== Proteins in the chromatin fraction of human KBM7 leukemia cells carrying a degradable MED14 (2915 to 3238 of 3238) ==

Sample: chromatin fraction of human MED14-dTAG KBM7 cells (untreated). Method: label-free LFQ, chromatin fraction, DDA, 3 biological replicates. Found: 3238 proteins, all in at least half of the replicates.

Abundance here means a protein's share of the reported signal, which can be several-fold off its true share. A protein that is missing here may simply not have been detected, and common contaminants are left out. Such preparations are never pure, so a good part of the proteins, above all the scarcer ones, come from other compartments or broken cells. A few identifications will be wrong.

rank,gene,share (ppm),detected_in,annotated_in
2915,DHX29,4.5,3/3,cytoplasm
2916,AHCYL1/AHCYL2,4.4,2/3,endoplasmic reticulum and cytoplasm
2917,PHF19,4.4,3/3,nucleus
2918,HIBADH,4.4,3/3,mitochondrion
2919,EHD4,4.4,3/3,early endosome membrane and recycling endosome membrane
2920,ILVBL,4.4,3/3,endoplasmic reticulum
2921,ZHX3,4.4,2/3,nucleus
2922,ELP1,4.4,3/3,cytoplasm and nucleus
2923,LPCAT1,4.4,2/3,endoplasmic reticulum and Golgi
2924,TIMELESS,4.3,3/3,nucleus and chromosome
2925,SP4,4.3,3/3,nucleus
2926,C12orf57,4.3,2/3,cytoplasm
2927,NSFL1C,4.3,3/3,nucleus and Golgi
2928,SEL1L,4.3,3/3,endoplasmic reticulum
2929,NTMT1,4.3,3/3,nucleus
2930,LDHB,4.3,3/3,cytoplasm and mitochondrion
2931,PKP2,4.3,3/3,nucleus and cell junction
2932,PAFAH1B3,4.3,3/3,cytoplasm
2933,NR2F1,4.2,3/3,nucleus
2934,PSMA6,4.2,3/3,cytoplasm and nucleus
2935,LRRFIP2,4.2,2/3,
2936,FBXW11,4.2,2/3,cytoplasm and nucleus
2937,DCAKD,4.2,3/3,
2938,ZNF768,4.2,3/3,nucleus and chromosome
2939,SCAF8,4.2,2/3,nucleus
2940,ARMC1,4.2,3/3,cytoplasm and mitochondrion
2941,NEMF,4.2,2/3,cytoplasm and cytosol
2942,MBTD1,4.2,3/3,nucleus and chromosome
2943,PIK3C3,4.1,3/3,midbody and late endosome
2944,GOLM1,4.1,2/3,Golgi
2945,PIAS2,4.1,3/3,nucleus and pml body
2946,SENP6,4.1,2/3,nucleus
2947,ZBTB10,4.1,2/3,nucleus
2948,CENPL,4.1,2/3,nucleus and chromosome
2949,HOXA13/HOXC13,4.1,3/3,nucleus
2950,REXO1,4.1,3/3,nucleus
2951,MED29,4.1,3/3,nucleus
2952,OMA1,4,2/3,mitochondrion
2953,SETD3,4,2/3,cytoplasm and nucleus
2954,MRPL44,4,3/3,mitochondrion
2955,LSM1,4,2/3,cytoplasm and p-body
2956,EDC3,4,3/3,cytoplasm and p-body
2957,RNF7,4,3/3,cytoplasm and nucleus
2958,PTBP2,4,3/3,nucleus
2959,EMILIN1,4,3/3,secreted and extracellular space
2960,ARMCX3,4,3/3,mitochondrion and cytoplasm
2961,CCDC25,4,2/3,cell membrane and endomembrane system
2962,OTUB1,3.9,2/3,cytoplasm
2963,PARP2,3.9,2/3,nucleus and chromosome
2964,FNDC3A,3.9,2/3,Golgi
2965,MTBP,3.9,2/3,
2966,GTF2H3,3.9,2/3,nucleus
2967,HAUS4,3.8,2/3,cytoplasm and cytoskeleton
2968,MRPL47,3.8,3/3,mitochondrion
2969,FOXP2,3.8,2/3,nucleus
2970,MAP2K3,3.8,2/3,
2971,HAUS6,3.8,3/3,cytoplasm and cytoskeleton
2972,GMPR,3.8,2/3,
2973,GOLPH3,3.8,3/3,Golgi and mitochondrion
2974,INPP5D,3.7,2/3,cytoplasm and cell membrane
2975,PMVK,3.7,3/3,cytoplasm and cytosol
2976,WRAP53,3.7,2/3,nucleus and cajal body
2977,LAP3,3.7,3/3,cytoplasm
2978,MRPL3,3.7,2/3,mitochondrion
2979,CCZ1/CCZ1B,3.7,3/3,lysosome
2980,SWAP70,3.7,2/3,cytoplasm and cell membrane
2981,GPD1L,3.7,3/3,cytoplasm
2982,POGLUT2,3.7,2/3,endoplasmic reticulum
2983,GID8,3.7,3/3,cytoplasm and nucleus
2984,MAP4K4,3.6,3/3,cytoplasm
2985,LIN52,3.6,2/3,
2986,RAD54B,3.6,3/3,nucleus
2987,FADS1,3.6,3/3,endoplasmic reticulum and mitochondrion
2988,TMUB1,3.6,2/3,membrane and postsynaptic cell membrane
2989,GNG5,3.6,2/3,cell membrane
2990,RESF1,3.6,3/3,nucleus
2991,UBAC2,3.6,2/3,endoplasmic reticulum
2992,RARA/RARG/RARB,3.6,3/3,nucleus and cytoplasm
2993,IGF2R,3.6,3/3,Golgi and endosome membrane
2994,PRKAG1/PRKAG2,3.6,3/3,
2995,OTUD6B,3.6,3/3,
2996,VBP1,3.6,3/3,cytoplasm and nucleus
2997,ATP1A1/ATP1A3/ATP1A2,3.6,3/3,cell membrane and basolateral cell membrane
2998,HAUS7,3.6,3/3,cytoplasm and cytoskeleton
2999,ARHGAP10,3.5,3/3,cytoplasm and perinuclear region
3000,VPS4A,3.5,2/3,late endosome membrane and midbody
3001,IPO8,3.5,2/3,cytoplasm and nucleus
3002,PPP2R5E,3.5,2/3,cytoplasm
3003,NSL1,3.5,2/3,nucleus and chromosome
3004,A0A096LPI6,3.5,2/3,
3005,MRPL39,3.5,2/3,mitochondrion
3006,FBXL19,3.5,3/3,cytoplasm and nucleus
3007,IARS2,3.5,3/3,mitochondrion
3008,SNX9,3.5,3/3,cytoplasmic vesicle membrane and cell membrane
3009,HEATR3,3.4,3/3,
3010,AUP1,3.4,3/3,endoplasmic reticulum and lipid droplet
3011,ARHGAP19,3.4,2/3,nucleus
3012,ABCF3,3.4,3/3,
3013,ZRSR2,3.4,3/3,nucleus
3014,PWWP2A,3.4,2/3,nucleus
3015,IFIT1,3.4,3/3,cytoplasm
3016,THAP11,3.4,2/3,nucleus and cytoplasm
3017,KDM5A,3.4,3/3,nucleus and nucleolus
3018,NFXL1,3.4,3/3,membrane
3019,SCAI,3.4,2/3,membrane and nucleus
3020,ZKSCAN8,3.4,3/3,nucleus
3021,GIPC3,3.3,3/3,
3022,PEX14,3.3,3/3,peroxisome
3023,ZFYVE21,3.3,3/3,cell junction and focal adhesion
3024,DGKE,3.3,3/3,membrane and cytoplasm
3025,STING1,3.3,3/3,endoplasmic reticulum and cytoplasm
3026,EPB41L3,3.3,3/3,cytoplasm and cytoskeleton
3027,AMOTL1,3.3,3/3,cell junction and tight junction
3028,PPP4R2,3.3,2/3,cytoplasm and cytoskeleton
3029,MAP1A,3.3,3/3,cytoplasm and cytoskeleton
3030,MARK3,3.3,3/3,cell membrane and cell projection
3031,ZNF629,3.3,3/3,nucleus
3032,VPS52,3.3,2/3,Golgi and endosome membrane
3033,SH3BP1/BARGIN,3.3,2/3,cell projection and cell junction
3034,ZNF444,3.3,3/3,nucleus
3035,SNAP29,3.3,3/3,cytoplasm and Golgi
3036,IGBP1,3.3,2/3,cytoplasm
3037,IREB2,3.2,3/3,cytoplasm
3038,HMGCR,3.2,2/3,endoplasmic reticulum and peroxisome
3039,MRPL2,3.2,2/3,mitochondrion
3040,ZZZ3,3.2,2/3,nucleus
3041,CLPTM1L,3.2,2/3,endoplasmic reticulum
3042,ARHGEF1,3.2,2/3,cytoplasm and membrane
3043,SNRNP48,3.2,3/3,nucleus
3044,RHOT2,3.2,2/3,mitochondrion
3045,PSMG1,3.2,3/3,cytoplasm and endoplasmic reticulum
3046,PRDX4,3.2,3/3,cytoplasm and endoplasmic reticulum
3047,FOXK1,3.2,2/3,nucleus and cytoplasm
3048,GALK2,3.2,2/3,
3049,MSL2,3.2,3/3,nucleus and chromosome
3050,AP1B1,3.2,2/3,Golgi and cytoplasmic vesicle
3051,NSD1,3.1,2/3,nucleus and chromosome
3052,TPP2,3.1,3/3,cytoplasm and nucleus
3053,CRKL,3.1,2/3,
3054,INO80B,3.1,2/3,nucleus and nucleolus
3055,LARS2,3.1,2/3,mitochondrion
3056,TM9SF4,3.1,2/3,membrane and Golgi
3057,KLHL7,3.1,3/3,nucleus and cytoplasm
3058,ARMC6,3.1,3/3,
3059,MMS19,3,3/3,nucleus and cytoplasm
3060,MND1,3,2/3,nucleus
3061,RRAGC/RRAGD,3,3/3,cytoplasm and nucleus
3062,SHKBP1/KCTD3,3,3/3,lysosome
3063,POLD2,3,2/3,nucleus
3064,MRPS5,3,2/3,mitochondrion
3065,MAP4K5,3,2/3,cytoplasm
3066,SPATS2L,3,3/3,cytoplasm and nucleus
3067,EPC1,3,3/3,nucleus and cytoplasm
3068,PPAT,3,3/3,
3069,VAV1,2.9,2/3,
3070,ABCD3,2.9,2/3,peroxisome
3071,M6PR,2.9,2/3,lysosome
3072,ITPR2,2.9,2/3,endoplasmic reticulum and cytoplasmic vesicle
3073,SERPINE2,2.9,2/3,secreted and extracellular space
3074,ACTN1/ACTN4,2.9,2/3,cytoplasm and cytoskeleton
3075,C19orf47,2.9,2/3,
3076,FAM133B,2.8,2/3,
3077,PPP4R3A,2.8,3/3,cytoplasm and cytoskeleton
3078,POLG,2.8,3/3,mitochondrion
3079,DERA,2.8,3/3,cytoplasm and cytoplasmic granule
3080,SUPT3H,2.8,3/3,nucleus
3081,CHTF18,2.8,2/3,nucleus
3082,ATRIP,2.8,3/3,nucleus
3083,RNF114,2.8,3/3,cytoplasm and nucleus
3084,ZC3HAV1L,2.7,2/3,
3085,PPID,2.7,2/3,cytoplasm and nucleus
3086,PCK2,2.7,2/3,mitochondrion
3087,DDX28,2.7,3/3,nucleus and mitochondrion
3088,ATP6AP1,2.7,2/3,endoplasmic reticulum and cytoplasmic vesicle
3089,CAMK2G/CAMK2A/CAMK2D,2.7,2/3,sarcoplasmic reticulum membrane
3090,ABHD10,2.7,3/3,mitochondrion
3091,RRM2,2.7,3/3,cytoplasm and nucleus
3092,RASSF2,2.6,2/3,nucleus and cytoplasm
3093,CHD9,2.6,2/3,cytoplasm and nucleus
3094,PDCD7,2.6,2/3,nucleus
3095,NT5DC2,2.6,3/3,cytoplasm
3096,BRPF3,2.6,3/3,nucleus
3097,FGFR1OP2,2.6,3/3,cytoplasm
3098,TACC3,2.6,3/3,cytoplasm and cytoskeleton
3099,TAL1,2.6,2/3,nucleus
3100,RMDN3,2.6,2/3,mitochondrion and cytoplasm
3101,SPATS2,2.6,3/3,cytoplasm
3102,GPS1,2.6,2/3,cytoplasm and nucleus
3103,MRPL20,2.6,2/3,mitochondrion
3104,ODR4,2.6,2/3,membrane
3105,CSRP1,2.6,3/3,nucleus
3106,MYB,2.6,3/3,nucleus
3107,PPM1D,2.6,3/3,nucleus and cytoplasm
3108,APOO,2.6,2/3,mitochondrion and secreted
3109,PRDM15,2.6,2/3,nucleus
3110,SUV39H2,2.5,3/3,nucleus and chromosome
3111,ITGAL,2.5,3/3,cell membrane
3112,HCLS1,2.5,2/3,membrane and cytoplasm
3113,PECR,2.5,3/3,peroxisome
3114,VPS35L,2.5,3/3,membrane and endosome
3115,SLC35B2,2.5,2/3,Golgi
3116,ISL2/ISL1,2.4,2/3,nucleus
3117,GPN1,2.4,2/3,cytoplasm and nucleus
3118,GTPBP6,2.4,2/3,
3119,AP1S2,2.4,3/3,Golgi and cytoplasmic vesicle membrane
3120,HOMER2,2.4,2/3,cytoplasm and cell membrane
3121,MEMO1,2.4,2/3,
3122,JARID2,2.4,3/3,nucleus
3123,BRWD3,2.4,2/3,
3124,P3H1,2.4,2/3,endoplasmic reticulum and secreted
3125,C1orf122,2.3,3/3,
3126,NFATC2IP,2.3,2/3,nucleus and cytoplasm
3127,ERVK3-1,2.3,2/3,
3128,CDC45,2.3,2/3,nucleus and chromosome
3129,TRAF2,2.3,3/3,cytoplasm
3130,AIFM2,2.3,3/3,lipid droplet and cell membrane
3131,PDCD5,2.3,3/3,
3132,SLMAP,2.3,3/3,cell membrane and sarcolemma
3133,GPR180,2.3,2/3,membrane
3134,FXR2,2.3,2/3,cytoplasm and cytoplasmic ribonucleoprotein granule
3135,PLD6,2.2,3/3,mitochondrion and Golgi
3136,BUB1B,2.2,2/3,cytoplasm and nucleus
3137,HAUS3,2.2,2/3,cytoplasm and cytoskeleton
3138,GLG1,2.2,2/3,Golgi and cytoplasm
3139,NUFIP2,2.2,3/3,nucleus and cytoplasm
3140,E2F3,2.1,2/3,nucleus
3141,RYR3,2.1,3/3,sarcoplasmic reticulum membrane
3142,IPO11,2.1,2/3,cytoplasm and nucleus
3143,ACO1,2.1,2/3,cytoplasm and cytosol
3144,ADSS2,2.1,2/3,cytoplasm and mitochondrion
3145,HLA-A,2.1,2/3,cell membrane and endoplasmic reticulum
3146,SH3KBP1,2.1,2/3,cytoplasm and cytoskeleton
3147,BUB1,2.1,2/3,nucleus and chromosome
3148,FOCAD,2.1,2/3,cell junction and focal adhesion
3149,STRN3,2.1,2/3,cytoplasm and membrane
3150,SLX4IP,2,3/3,
3151,VPS33B,2,2/3,late endosome membrane and lysosome
3152,GIGYF2,2,2/3,
3153,ZC4H2,2,2/3,cytoplasm and nucleus
3154,NMI,2,2/3,cytoplasm and nucleus
3155,ACAP1,2,2/3,recycling endosome membrane
3156,TTC21B,2,2/3,cytoplasm and cytoskeleton
3157,REST,2,2/3,nucleus and cytoplasm
3158,ANKRD11,1.9,2/3,nucleus
3159,LRBA,1.9,2/3,cell membrane and endoplasmic reticulum
3160,ARL1,1.9,2/3,Golgi and membrane
3161,AARS2,1.9,2/3,mitochondrion
3162,CYRIB,1.8,3/3,membrane and mitochondrion
3163,MECOM,1.8,2/3,nucleus and cytoplasm
3164,MRPL14,1.8,3/3,mitochondrion
3165,UBR7,1.8,3/3,
3166,COMMD4,1.8,2/3,cytoplasm and nucleus
3167,MKRN2,1.8,2/3,cytoplasm and nucleus
3168,MCMBP,1.8,2/3,nucleus
3169,DNAJC21,1.8,2/3,cytoplasm and nucleus
3170,RFX5,1.8,2/3,nucleus
3171,CASP6,1.8,2/3,cytoplasm and nucleus
3172,ZNF646,1.8,2/3,nucleus
3173,NFX1,1.8,2/3,nucleus
3174,MAN2A1,1.8,2/3,Golgi
3175,ATP6V0A2,1.7,2/3,cell membrane and endosome membrane
3176,PRDM6,1.7,2/3,nucleus
3177,SETDB2,1.7,2/3,nucleus and chromosome
3178,P3H4,1.7,2/3,endoplasmic reticulum
3179,PDXDC2P/PDXDC1,1.7,3/3,
3180,ZEB1,1.7,2/3,nucleus
3181,TARBP1,1.7,2/3,
3182,SERPINB6,1.7,2/3,cytoplasm
3183,PIK3R4,1.7,2/3,late endosome and cytoplasmic vesicle
3184,CPT2,1.6,2/3,mitochondrion
3185,LONP2,1.6,3/3,peroxisome
3186,SCRIB,1.6,2/3,cell membrane and cell junction
3187,ZMYM1,1.6,3/3,nucleus
3188,COMMD9,1.6,2/3,nucleus and cytoplasmic vesicle
3189,TSNARE1,1.6,2/3,membrane
3190,CCDC50,1.6,2/3,cytoplasm
3191,CHRDL1,1.6,2/3,secreted
3192,PDCD2L,1.6,2/3,
3193,PTPN11,1.6,2/3,cytoplasm and nucleus
3194,MED13L,1.6,2/3,nucleus
3195,PYM1,1.6,2/3,cytoplasm and nucleus
3196,JPT2,1.6,2/3,cytoplasm and nucleus
3197,SLC3A2,1.5,2/3,apical cell membrane and cell membrane
3198,SRPK2,1.5,2/3,cytoplasm and nucleus
3199,GOLGA2,1.5,2/3,Golgi and endoplasmic reticulum
3200,CASP8AP2,1.4,2/3,cytoplasm and nucleus
3201,MRPL32,1.4,2/3,mitochondrion
3202,RFXAP,1.4,2/3,nucleus
3203,CBX6,1.4,2/3,nucleus and chromosome
3204,SMG6,1.4,2/3,nucleus and nucleolus
3205,RNF6,1.4,2/3,nucleus and cytoplasm
3206,AFF1,1.4,2/3,nucleus
3207,VCPIP1,1.4,3/3,nucleus and cytoplasm
3208,STUB1,1.4,2/3,cytoplasm and nucleus
3209,KAT2A,1.3,2/3,nucleus and chromosome
3210,TIPIN,1.3,2/3,cytoplasm and nucleus
3211,IKBKG,1.3,2/3,cytoplasm and nucleus
3212,GRB10,1.3,2/3,cytoplasm
3213,MFN2,1.3,2/3,mitochondrion
3214,ZNF3,1.3,3/3,nucleus
3215,ALDH4A1,1.3,2/3,mitochondrion
3216,SEC23IP,1.3,2/3,cytoplasmic vesicle and copii-coated vesicle membrane
3217,TENT2,1.3,2/3,cytoplasm and nucleus
3218,AGPAT2,1.2,2/3,endoplasmic reticulum
3219,GLRX,1.2,2/3,cytoplasm
3220,TFB1M,1.2,2/3,mitochondrion
3221,CXXC5,1.2,3/3,nucleus and cytoplasm
3222,FOXO3,1.2,2/3,cytoplasm and cytosol
3223,SPOP,1.2,2/3,nucleus and cytoplasm
3224,ASPM,1.1,2/3,cytoplasm and cytoskeleton
3225,EIPR1,1.1,2/3,Golgi
3226,TGFB1,1.1,2/3,secreted and extracellular space
3227,EPHA5,1.1,2/3,cell membrane and cell projection
3228,SIGLEC6,1.1,2/3,cell membrane and secreted
3229,TMEM131L,1.1,2/3,cell membrane and cytoplasm
3230,RB1CC1,0.99,2/3,nucleus and cytoplasm
3231,SPAG5,0.99,2/3,cytoplasm and cytoskeleton
3232,COMMD10,0.93,2/3,cytoplasm and nucleus
3233,TAF11,0.75,2/3,nucleus
3234,CNN3,0.75,2/3,
3235,ARAF,0.71,2/3,
3236,ZBTB1,0.68,2/3,nucleus and nucleoplasm
3237,ZNF462,0.62,2/3,nucleus
3238,MYCBP2,0.6,2/3,nucleus and cell projection